Pseudomonas aeruginosa Probable oligopeptidase (PA1304)

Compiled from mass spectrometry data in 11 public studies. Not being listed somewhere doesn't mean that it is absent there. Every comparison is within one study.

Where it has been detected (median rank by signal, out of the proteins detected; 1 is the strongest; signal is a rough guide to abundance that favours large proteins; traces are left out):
  cultured cells (Pseudomonas aeruginosa with Pseudomonas phage phiKZ); no. 950 of 3000 (2 studies, 780 to 1100)
  cultured cells (Pseudomonas aeruginosa with Pseudomonas phage WCHPA-P1); no. 1300 of 3400 (1 study)
  cultured cells; no. 1200 of 3100 (8 studies, middle half 1100 to 1400)

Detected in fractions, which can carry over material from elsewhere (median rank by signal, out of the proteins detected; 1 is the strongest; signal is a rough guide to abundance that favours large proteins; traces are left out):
  cultured cells, cell surface; no. 270 of 930 (1 study)

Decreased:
  carbenicillin (4 h) vs untreated 4 h control — Pseudomonas aeruginosa clinical isolate LESB58 grown in cation-adjusted Mueller-Hinton broth — 2.4-fold (n=4)

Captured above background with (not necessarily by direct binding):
  20 µM D3 probe enrichment vs DMSO — streptavidin enrichments of D3 probe-labelled proteins from Pseudomonas aeruginosa PAO1 cells — 2.3-fold (n=4)
  50 µM D3 probe enrichment vs DMSO — streptavidin enrichments of D3 probe-labelled proteins from Pseudomonas aeruginosa PAO1 cells — 3.9-fold (n=4)
  100 µM D3 probe enrichment vs DMSO — streptavidin enrichments of D3 probe-labelled proteins from Pseudomonas aeruginosa PAO1 cells — 8.5-fold (n=4)
  10 µM D3 probe enrichment vs DMSO — streptavidin enrichments of D3 probe-labelled proteins from Pseudomonas aeruginosa PAO1 cells — 2-fold (n=4)